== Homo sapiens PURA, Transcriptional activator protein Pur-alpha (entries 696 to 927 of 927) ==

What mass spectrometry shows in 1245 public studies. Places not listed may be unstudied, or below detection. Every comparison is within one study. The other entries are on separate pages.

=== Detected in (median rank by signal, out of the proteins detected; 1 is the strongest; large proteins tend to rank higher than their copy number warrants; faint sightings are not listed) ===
• Huh7 cells (Homo sapiens with SARS coronavirus) | #3600 of 6500 (1 study)
• LS1034 cells | #4000 of 7900 (1 study)
• A673 cells | #3600 of 6300 (1 study)
• ML-2 cells | #3500 of 5800 (1 study)
• SK-N-BE(2) cells | #4000 of 7600 (1 study)
• embryonic stem cells | #4100 of 8100 (4 studies, 3000 to 6100)
• bladder cancer cell lines | #3200 of 4900 (1 study)
• iPSC-derived neuronal cells | #4000 of 7600 (1 study)
• cancer-associated fibroblasts | #3800 of 6700 (2 studies, 3400 to 4200)
• stem cell-derived cerebral organoids | #3500 of 5600 (1 study)
• RS4;11 cells | #3600 of 5800 (1 study)
• proximal tubular epithelial cells | #3700 of 6400 (1 study)
• NT2-D1 cells | #3300 of 4800 (1 study)
• induced hepatocytes | #3600 of 5900 (1 study)
• SCaBER cells | #3500 of 5400 (1 study)
• SIG-M5 cells | #3700 of 5800 (1 study)
• PLB-985 cells | #3700 of 5900 (1 study)
• germinal vesicle oocytes | #3800 of 6000 (1 study)
• HEL92.1.7 cells | #3700 of 5800 (1 study)
• EOL-1 cells | #3700 of 5900 (1 study)
• brain organoids (Homo sapiens with Oropouche virus) | #3600 of 5200 (1 study)
• PL-21 cells | #3800 of 5700 (1 study)
• KG-1a cells | #4000 of 6000 (1 study)
• neural progenitor cells | #4400 of 7300 (3 studies, 1300 to 5200)
• Mono-Mac-6 cells | #4100 of 6000 (1 study)
• hippocampal graft (Homo sapiens with Mus musculus) | #4700 of 7600 (1 study)
• induced pluripotent stem cells | #5100 of 8000 (5 studies, 3400 to 6000)
• embryoid bodies | #5700 of 9500 (1 study)
• mammary xenograft tumor (Homo sapiens with Mus musculus) | #5400 of 8100 (1 study)

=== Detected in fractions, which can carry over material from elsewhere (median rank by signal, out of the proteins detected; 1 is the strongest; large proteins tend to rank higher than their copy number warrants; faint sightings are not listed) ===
• substantia nigra, neuromelanin granules | #34 of 1800 (1 study)
• substantia nigra pars compacta, neuromelanin granules | #87 of 1200 (1 study)
• frontal cortex, sarkosyl-insoluble fraction | #120 of 2100 (1 study)
• cerebral cortex, microvessels | #270 of 6100 (1 study)
• hippocampus, RIPA buffer extract | #270 of 4200 (1 study)
• parietal cortex, extracellular matrix | #120 of 590 (1 study)
• HEK293F cells, sucrose cushion pellet | #220 of 2000 (1 study)
• brain, extracellular matrix | #230 of 1200 (1 study)
• retina, extracellular vesicles | #230 of 1300 (1 study)
• aorta, anion exchange late peak | #300 of 1700 (1 study)
• breast adipose tissue, extracellular vesicles | #360 of 2300 (1 study)
• spinal cord, synaptoneurosomes | #570 of 5500 (1 study)
• LNCaP cells, extracellular vesicles | #480 of 3800 (1 study)
• IMR-90 cells, soluble fraction | #660 of 7100 (1 study)
• cerebral cortex, sarkosyl-insoluble fraction | #350 of 1800 (1 study)
• cerebral cortex, synaptoneurosomes | #610 of 5400 (1 study)
• cerebral cortex, synaptosomes | #250 of 840 (1 study)
• Jurkat cells, extracellular vesicles | #520 of 3600 (1 study)
• hippocampus, lysis buffer extract | #590 of 4300 (1 study)
• frontal cortex, high-speed pellet | #300 of 1100 (1 study)
• angular gyrus, sarkosyl-insoluble fraction | #810 of 7500 (1 study)
• white matter, extracellular vesicles | #550 of 3500 (1 study)
• frontal cortex, aggregate-depleted supernatant | #370 of 1500 (1 study)
• retina, lysis buffer extract | #650 of 4400 (1 study)
• aorta, anion exchange early peak | #340 of 1200 (1 study)
• SW480 cells, culture medium | #700 of 5100 (1 study)
• retina, RIPA buffer extract | #670 of 4600 (1 study)
• brain microvessels, microvessels | #440 of 1600 (1 study)
• angular gyrus, Sarkosyl-soluble fraction | #690 of 4000 (1 study)
• aorta, whole extract | #490 of 2000 (1 study)
• PLB-985 cells, extracellular vesicles | #420 of 1400 (1 study)
• seminal plasma, extracellular vesicles | #540 of 2200 (1 study)
• HEK293 cells, polysome fractions 9-10 | #620 of 2900 (1 study)
• aorta, heparin cation exchange peak | #500 of 1900 (1 study)
• MCF10A cells, extracellular vesicles | #540 of 2100 (1 study)
• Expi293F cells, extracellular vesicles | #720 of 2900 (1 study)
• KE-37 cells, centrosomes | #800 of 3000 (1 study)
• HEK293 cells, Sarkosyl-soluble fraction | #850 of 3300 (1 study)
• HEK293F cells, cytoplasm | #1200 of 5700 (1 study)
• virions (Human betaherpesvirus 5 with Homo sapiens) | #810 of 2800 (1 study)
• NCI-H358 cells in decellularized lung scaffold, extracellular matrix extract (Homo sapiens with Rattus norvegicus) | #840 of 3000 (1 study)
• BEAS-2B cells, nucleus | #940 of 3600 (1 study)
• ASC52telo cells, extracellular vesicles | #970 of 3700 (1 study)
• MDA-MB-231 cells, cytosol | #1100 of 4200 (1 study)
• retinal pigment epithelium, mitochondria-enriched fraction | #1100 of 4100 (1 study)
• fibroblasts, organelles | #1400 of 6700 (1 study)
• fibroblasts, organelles (Homo sapiens with Murine respirovirus) | #1400 of 6700 (1 study)
• engineered vascular tissue, soluble extract | #1600 of 8100 (1 study)
• engineered vascular tissue, ECM-enriched extract (guanidine) | #1700 of 7800 (1 study)
• LAPC-4 cells, extracellular vesicles | #1400 of 5600 (1 study)
• MDA-MB-231 cells, nucleus | #1300 of 4600 (1 study)
• foreskin fibroblasts, cytoplasm | #1500 of 5900 (1 study)
• HEK293F cells, nucleus | #1500 of 5100 (1 study)
• HBEC34-KT cells, culture medium | #1400 of 5000 (1 study)
• LS1034 cells, culture medium | #1600 of 5700 (1 study)
• metastatic melanoma tissue, extracellular vesicles | #1700 of 6000 (1 study)
• A549 cells, late endosomes (Homo sapiens with Influenza A virus) | #1900 of 7200 (1 study)
• glioblastoma cells, mitochondria-associated membranes | #2100 of 7500 (1 study)

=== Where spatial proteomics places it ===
• nucleus | U2OS cells, NCI-H1568 cells, NCI-H1975 cells, NCI-H2009 cells, THP-1 cells
• high-density nucleosol, including ribosome | HCC827 cells, MCF7 cells, NCI-H322 cells, U251 cells

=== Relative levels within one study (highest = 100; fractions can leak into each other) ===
• prostate cancer cell lines 100, pleura cancer cell lines 71, ovary cancer cell lines 67, thyroid cancer cells 66, down to biliary tract cancer cell lines 26
• SUM185PE cells 100, HCC1937 cells 76, MDA-MB-468 cells 67, MDA-MB-231 cells 64, down to HCC2157 cells 44
• foreskin fibroblasts 100, embryoid bodies 24, induced pluripotent stem cells 14
• HT-29 cells 100, RKO cells 75, induced pluripotent stem cells 15
• foreskin fibroblasts 100, embryoid bodies 43, embryonic stem cells 26
• foreskin fibroblasts 100, embryoid bodies 63, embryonic stem cells 35
• ME-1 cells 100, SD-1 cells 98, MM1 cells 88, SKM-1 cells 87, down to HL-60 cells 34
• A375 cells 100, SK-MEL-3 cells 68, SH-4 cells 64, RPMI-7951 cells 53, down to SK-MEL-1 cells 42
• TALL-104 cells 100, COG-LL-394h cells 84, Kasumi-2 cells 73, MOLT-16 cells 69, down to KOPN-8 cells 42
• TT cells 100, SU.86.86 cells 38, COR-L24 cells 33, KYSE-270 cells 22
• foreskin fibroblasts 100, 2102Ep cells 79
• skull 100, vertebra 95, pelvis 45
• HLE cells 100, SNU-387 cells 79, SNU-182 cells 66, HLF cells 64, down to HuH-6 cells 17
• AsPC-1 cells 100, Panc 10.05 cells 89, HPAC cells 64, MIA PaCa-2 cells 54, down to PANC-1 cells 46
• HLE cells 100, PH5CM-LTb1 cells 87, SNU-387 cells 77, SNU-182 cells 66, down to Huh-6 cells 17
• GIN28 cells membranes 100, GIN8 cells membranes 96, GIN31 cells membranes 68, astrocytes membranes 47
• pancreatic stellate cells 100, PANC-1 cells 40, PANC-1 and stellate cell co-culture 27
• SK-OV-3 cells 100, KURAMOCHI cells 84, CaOV3 cells 82, OVSAHO cells 69, down to A2780 cells 31
• bone marrow reticulocytes 100, reticulocytes 46, red blood cells 13
• MCF10A cells 100, MDA-MB-231 cells 55, BT-549 cells 45
• fractions of aorta: anion exchange early peak 100, anion exchange late peak 52, whole extract 20
• fractions of aorta: anion exchange late peak 100, whole extract 50, heparin cation exchange peak 40
• fractions of MDA-MB-231 cells: large extracellular vesicles 100, blebbisomes 54, small extracellular vesicles 50, motile vesicles 37

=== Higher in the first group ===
• PeS-9 (4 µM, 48 h) vs DMSO vehicle — human 22Rv1 prostate cancer cells — 1.6-fold (n=3)
• vemurafenib (24 h) vs untreated — human A375 melanoma cells — 1.5-fold (n=3)
• term vs second trimester gestation — extracellular vesicles isolated from human amniotic fluid — 1.9-fold (n=6)
• osteogenic induction for 14 days vs growth medium (day 0), mock control cells — human ASC/TERT1 adipose-derived mesenchymal stem cells carrying an empty vector — 1.5-fold (n=3)
• 24 h after induction vs uninduced, both DMSO vehicle — chromatin fraction of human BLaER1 cells — 1.8-fold (n=3)
• 7 days storage vs immediate processing, citrate tube — large extracellular vesicles isolated from blood plasma of healthy adults — 6.8-fold (n=3)
• bone marrow (immature) reticulocytes vs circulating reticulocytes — human bone marrow reticulocytes vs human circulating reticulocytes isolated from peripheral blood — 1.9-fold (n=4)
• tazemetostat vs DMSO, wild-type HIV-1 infection — human CD4+ T cells infected in vitro with wild-type HIV-1 — 1.6-fold (n=6)
• day 43 vs day 0 of differentiation — human cerebral organoids derived from stem cells — 1.3-fold (n=4)
• day 70 vs day 0 of differentiation — human cerebral organoids derived from stem cells — 1.5-fold (n=4)
• day 120 vs day 0 of differentiation — human cerebral organoids derived from stem cells — 1.9-fold (n=4)
• 120 days of differentiation vs undifferentiated stem cells — human neocortex-derived neuroepithelial stem cell cultures — 7.8-fold (n=2)
• embryoid body differentiation vs undifferentiated stem cells — embryoid bodies differentiated from human H9 embryonic stem cells vs human H9 embryonic stem cells — 1.6-fold (n=3)
• embryoid body differentiation vs undifferentiated stem cells — embryoid bodies differentiated from human HS980 embryonic stem cells vs human HS980 embryonic stem cells — 1.8-fold (n=3)
• orthochromatic stage vs polychromatophilic stage — FACS-sorted erythroid cells from in vitro differentiation of human CD34+ hematopoietic stem and progenitor cells — 1.5-fold (n=4)
• Barrett's esophagus vs normal esophagus — esophageal biopsies from humans — 2.3-fold (n=5)
• YRDC knockdown vs control knockdown, both in high threonine medium — human GSC456 glioblastoma stem cells — 1.4-fold (n=4)
• hypoxia (1% O2, 1 week) vs normoxia (21% O2) — human HEK293 wild-type cells — 1.9-fold (n=3)
• chronic heat stress 39 °C for 1 day vs 37 °C, wild type — human HEK293T cells — 1.5-fold (n=3)
• 10 µM tebufenpyrad vs DMSO, 24 h — differentiated human HepaRG liver cells — 2.5-fold (n=3)
• PHD2 and GSTP1 double knockout vs control — human HT29 colorectal cancer cells — 1.7-fold (n=3)
• MERS-CoV infection (24 h) vs mock — human Huh7 hepatoma cells — 1.3-fold (n=3)
• day 7 vs day 0 of differentiation — human imBMEP-A immortalized bone marrow erythroid progenitor cells — 2.9-fold (n=8)
• replicative senescent vs proliferative — NP-40-insoluble fraction of human IMR90 lung fibroblasts — 1.7-fold (n=4)
• replicative senescent vs proliferative, both ATP-supplemented — NP-40-insoluble fraction of human IMR90 lung fibroblasts — 1.7-fold (n=4)
• Inflachromene (5 days) vs untreated — proliferative early-passage human IMR90 lung fibroblasts — 1.8-fold (n=3)
• induced hepatocytes vs iPSCs, both control — induced hepatocytes differentiated from human iPSCs in culture vs human induced pluripotent stem cells — 1.9-fold (n=5)
• day 1 vs day 0 of neuronal differentiation — H9 human embryonic stem cells differentiating into induced neurons by NGN2 induction — 3.1-fold (n=2)
• day 2 vs day 0 of neuronal differentiation — H9 human embryonic stem cells differentiating into induced neurons by NGN2 induction — 4.9-fold (n=2)
• day 4 vs day 0 of neuronal differentiation — H9 human embryonic stem cells differentiating into induced neurons by NGN2 induction — 7.1-fold (n=2)
• day 6 vs day 0 of neuronal differentiation — H9 human embryonic stem cells differentiating into induced neurons by NGN2 induction — 7.7-fold (n=2); this study has 5 more such comparisons
• day 15 vs day 9 of differentiation — human iPSC-derived NGN2-induced glial-free excitatory neurons (igNeurons) differentiated from iPSCs — 1.6-fold (n=3)
• day 7 of neuronal induction vs undifferentiated iPSCs — human iPSC-derived cells carrying doxycycline-inducible NGN2, cultured feeder-free — 1.7-fold (n=3)
• day 14 of neuronal induction vs undifferentiated iPSCs — human iPSC-derived cells carrying doxycycline-inducible NGN2, cultured feeder-free — 1.7-fold (n=3)
• day 60 vs day 5 of maturation, wild type — human iPSC-derived cardiomyocytes — 5.3-fold (n=3)
• day 60 vs day 5 of maturation, cTnC D65A mutant — human iPSC-derived cardiomyocytes — 3.6-fold (n=3)
• day 17 of differentiation vs day 0 — human induced pluripotent stem cells differentiated into keratinocytes in culture — 1.6-fold (n=5)
• day 3 of neuronal differentiation vs undifferentiated iPSCs — human KOLF2.1J iPSCs differentiated into neurons in culture — 1.9-fold (n=5)
• day 5 vs day 0 of doxycycline-induced NGN3 differentiation — human NGN3-inducible iPSC-derived neurons (NGN3m line) differentiated in culture — quantified only in Day 5 (n=3)
• day 4 of differentiation vs day 0 iPSCs — human Ff-I01 iPSCs differentiated into hepatocyte-like cells in 2D culture — 3.8-fold (n=2)
• day 7 of differentiation vs day 0 iPSCs — human Ff-I01 iPSCs differentiated into hepatocyte-like cells in 2D culture — 4-fold (n=3)
• day 9 of differentiation vs day 0 iPSCs — human Ff-I01 iPSCs differentiated into hepatocyte-like cells in 2D culture — 5.1-fold (n=3)
• day 11 of differentiation vs day 0 iPSCs — human Ff-I01 iPSCs differentiated into hepatocyte-like cells in 2D culture — 6-fold (n=3); this study has 3 more such comparisons
• apical-out suspension culture vs Matrigel culture, both in differentiation medium for 6 days — human jejunal enteroids derived from adult stem cells — 2.1-fold (n=4)
• chronic BRAF-inhibitor resistant vs parental, both DMSO-treated — human K029A melanoma cells — 2-fold (n=3)
• differentiation day 3 (72 h) vs proliferating myoblasts (day -1) — immortalized human KM155C25 skeletal muscle satellite cells — 1.3-fold (n=3)
• differentiation day 4 (96 h) vs proliferating myoblasts (day -1) — immortalized human KM155C25 skeletal muscle satellite cells — 1.5-fold (n=3)
• co-culture with neural progenitor cells vs spheroids alone — human MCF-7 breast cancer cells FACS-sorted from 3D spheroids — 1.8-fold (n=4)
• formalin-fixed paraffin-embedded vs fresh frozen preservation — WHO grade I meningioma tumour tissue from patients — 1.5-fold (n=8)
• PMA vs untreated — human MO3.13 oligodendroglial cell line — 1.6-fold (n=3)
• day 59 duct-like organoids vs day 13 pancreatic progenitors — pancreatic cells differentiated in vitro from human embryonic stem cell line HUES8 — 1.8-fold (n=3)
• 5 uM brequinar (7 days) vs DMSO — human PaTu-8902 pancreatic cancer cells — 1.6-fold (n=3)
• day 3 vs day 0 of neuronal induction, 2D culture — human ReNcell neural stem cells differentiated into neurons — 1.7-fold (n=2)
• day 8 vs day 0 of neuronal induction, 2D culture — human ReNcell neural stem cells differentiated into neurons — 2.1-fold (n=2)
• day 18 vs day 0 of neuronal induction, 2D culture — human ReNcell neural stem cells differentiated into neurons — 2.2-fold (n=2)
• day 3 vs day 0 of neuronal induction, 3D culture — human ReNcell neural stem cells differentiated into neurons — 1.5-fold (n=2); this study has 2 more such comparisons
• retinoic acid (7 days) vs vehicle — human SH-SY5Y neuroblastoma cells — 1.9-fold (n=3)
• retinoic acid then retinoic acid plus TPA in 3% FBS for 6 days vs undifferentiated — human SH-SY5Y neuroblastoma cells — 1.5-fold (n=3)
• abrocitinib 4 weeks vs before treatment, lesional skin — skin tape strips from adults with moderate-to-severe atopic dermatitis, abrocitinib arm — 2.2-fold (n=11)
• MZ1-resistant vs parental — human SUM159 breast cancer cells — 1.7-fold (n=4)
• PMA-differentiated M0 macrophages vs undifferentiated THP-1 monocytes — PMA-differentiated human THP-1 macrophages vs human THP-1 cells — 2-fold (n=3)
• 2% DMSO vs N2B27 medium without DMSO — human naive pluripotent stem cells differentiated in 2D culture toward trophectoderm — 1.5-fold
• temozolomide for 6 days vs untreated — human U251 glioblastoma cells under continuous temozolomide treatment — 1.5-fold (n=5)
• TA shRNA knockdown vs wild type (10 days) — human WaGa Merkel cell carcinoma cells — 1.6-fold (n=3)

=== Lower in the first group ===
• 22Rv1 prostate cancer cells vs benign RWPE-1 cells, both in MEM — human 22Rv1 prostate cancer cells vs human RWPE-1 benign prostate epithelial cells — 1.6-fold (n=3)
• EBV infection (2 days) vs uninfected — primary B cells isolated from human peripheral blood and cultured — 1.6-fold (n=3)
• EBV infection (4 days) vs uninfected — primary B cells isolated from human peripheral blood and cultured — 2.3-fold (n=3)
• EBV infection (7 days) vs uninfected — primary B cells isolated from human peripheral blood and cultured — 2.5-fold (n=3)
• EBV infection (14 days) vs uninfected — primary B cells isolated from human peripheral blood and cultured — 2.5-fold (n=3)
• EBV infection (28 days) vs uninfected — primary B cells isolated from human peripheral blood and cultured — 2.4-fold (n=3)
• BT-549 triple-negative breast cancer cells vs non-tumorigenic MCF-10A cells — human BT-549 breast cancer cells vs human MCF-10A breast epithelial cells — 2.1-fold (n=9)
• development group (neonates and infants) vs children and adults — brain microvessels isolated from post-mortem human cortex — 2.3-fold (n=10)
• 96 h after BCR stimulation vs before stimulation — primary chronic lymphocytic leukemia B cells from peripheral blood of patients, cultured ex vivo — 1.7-fold (n=6)
• colon tumour vs non-tumour mucosa — extracellular vesicles isolated from the interstitium of human colon tissue — 2.5-fold (n=10)
• toxic epidermal necrolysis vs healthy skin — pan-cytokeratin-positive keratinocytes laser-microdissected from FFPE skin biopsies of people — 1.8-fold (n=5)
• invasive carcinoma vs FOXJ1-negative epithelium — laser-microdissected epithelial cells from human fallopian tube lesions and high-grade serous carcinoma — 2.2-fold (n=6)
• HSV-1 RF (3 h) vs mock — nuclear fraction of primary human foreskin fibroblasts — 1.9-fold (n=3)
• iPSC 201B7 vs parental dermal fibroblasts — human induced pluripotent stem cells 201B7 vs human dermal fibroblasts HDF1388 in culture — 14-fold (n=3)
• aneurysm tissue without thrombus vs control aorta — infrarenal abdominal aorta tissue from human adults — 3-fold (n=5)
• day 21 of neuronal differentiation vs undifferentiated iPSCs — human KOLF2.1J iPSCs differentiated into neurons in culture — 1.9-fold (n=5)
• HSV-1 (MOI 0.1, 5 days) vs mock infection — human iPSC-derived (KOLF2.1J) neurons differentiated for 21 days — 1.9-fold (n=3)
• 100 nM CG-428 (2 h) vs DMSO — human KM-12 colorectal cancer cells — 1.6-fold (n=3)
• RUNX1 depletion vs control — RNA-crosslinked protein interphase (OOPS) from human KU812 cells — 1.6-fold (n=3)
• lung tumor vs normal tumor-adjacent tissue — lung tissue of non-small cell lung cancer patients — 1.7-fold (n=25)
• squamous cell carcinoma vs adenocarcinoma — primary non-small cell lung tumours from patients — 1.6-fold (n=24)
• MDA-MB-231 triple-negative breast cancer cells vs non-tumorigenic MCF-10A cells — human MDA-MB-231 breast cancer cells vs human MCF-10A breast epithelial cells — 1.8-fold (n=9)
• IGF1 supplementation vs none, day 5 of differentiation — primary human myotubes differentiated in culture from skeletal muscle myoblasts in serum-free medium — 1.5-fold (n=4)
• PC3 prostate cancer cells vs benign RWPE-1 cells, both in MEM — human PC3 prostate cancer cells vs human RWPE-1 benign prostate epithelial cells — 1.5-fold (n=3)
• signet ring carcinoma cells vs non-cancerous epithelial cells — laser-microdissected cells from formalin-fixed prostate tissue of a patient with signet ring cell carcinoma — 2-fold (n=3)
• erythrocytes vs circulating reticulocytes — human erythrocytes isolated from peripheral blood vs human circulating reticulocytes isolated from peripheral blood — 3.2-fold (n=4)
• 48 h after enzymatic dissociation vs undissociated monolayer — human induced pluripotent stem cell-derived retinal pigment epithelium monolayers — 1.5-fold (n=3)
• 6 h recovery vs no recovery after 1.75 mM formaldehyde, CSB knockout — DNA-cross-linked proteins purified (PxP) from human RPE1 cells — 2.3-fold (n=3)
• 2 days after wounding vs 1 day after wounding — full-thickness skin biopsies from leg wounds of healthy older adults — 1.6-fold (n=14)
• 7 days after wounding vs 1 day after wounding — full-thickness skin biopsies from leg wounds of healthy older adults — 1.6-fold (n=14)
• reconditioning with whole blood vs decellularized — tissue-engineered human veins — 1.3-fold (n=15)

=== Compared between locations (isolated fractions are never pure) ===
• anion exchange late peak vs protein extract — guanidine-HCl extracts of thoracic aortic aneurysm tissue from patients — 2.1-fold higher (n=4)
• anion exchange early peak vs protein extract — guanidine-HCl extracts of thoracic aortic aneurysm tissue from patients — 4.3-fold higher (n=3)
• density fraction 4 (endo-lysosomal-enriched EVs) vs fraction 1 (plasma membrane-enriched EVs) — extracellular vesicles isolated by density gradient from postmortem brain tissue of individuals with Alzheimer's disease — 1.7-fold higher (n=8)
• density fraction 8 vs fraction 1 — extracellular vesicles isolated by density gradient from postmortem brain tissue of individuals with Alzheimer's disease — 3.2-fold higher (n=5)
• nucleus vs cytosol, resting cells — Homo sapiens CD4+ T cells — 1.5-fold lower (n=3)
• membrane/organelle fraction vs cytosol, resting cells — Homo sapiens CD4+ T cells — 1.6-fold lower (n=3)
• nucleus vs cytoplasm in mock-infected cells — Homo sapiens cultured cells — 3-fold higher (n=4)
• exomeres vs extracellular vesicle pellet, 3D culture — conditioned medium of human DiFi colorectal cancer cells — 7.7-fold higher (n=3)
• supermeres vs extracellular vesicle pellet, 3D culture — conditioned medium of human DiFi colorectal cancer cells — 8.3-fold higher (n=3)
• embryonic stem cells vs foreskin fibroblasts — Homo sapiens — quantified only in Fibroblasts (n=3)
• epithelium overlying fibroblastic foci vs IPF alveoli — laser-capture microdissected formalin-fixed lung tissue from humans — 2.1-fold lower (n=11)
• fibroblastic foci vs IPF alveoli — laser-capture microdissected formalin-fixed lung tissue from humans — 1.6-fold lower (n=12)
• fibroblasts vs iPSCs — Homo sapiens — 5.1-fold higher (n=3)
• foreskin fibroblasts vs H9 embryonic stem cells — Homo sapiens — 3.8-fold higher (n=3)
• foreskin fibroblasts vs HS980 embryonic stem cells — Homo sapiens — 2.8-fold higher (n=3)
• HCT116 vs HCT15 cells, both with BSA vehicle — Homo sapiens — 1.9-fold lower (n=6)
• HLE cells vs PH5CH hepatocytes — Homo sapiens — 2.1-fold higher (n=3)
• HT-29 cells vs iPSCs — Homo sapiens — 5.9-fold higher (n=3)
• KURAMOCHI vs NIHOVCAR3 cells — Homo sapiens — 2-fold higher (n=6)
• ductal organoids vs exocrine tissue — Homo sapiens — 4.7-fold lower (n=2)
• skull vs pelvis — Homo sapiens — 2.2-fold higher (n=15)
• small membrane-bound remnants vs cell lysate — human SW480 colorectal cancer cells — quantified only in SW480 sMB-R (n=3)
• extracellular vesicles vs whole cell lysate — Homo sapiens trophectoderm stem cells — 1.5-fold higher (n=6)
• white matter vs cortex in control brain — laser-microdissected formalin-fixed post-mortem human brain tissue — 2.3-fold lower (n=3)

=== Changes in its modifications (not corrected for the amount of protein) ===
• S182 phosphorylation (Q00577): CRP-XL (10 µg/ml, 5 min) vs resting — washed blood platelets from healthy adult volunteers — 4.2-fold higher (n=5)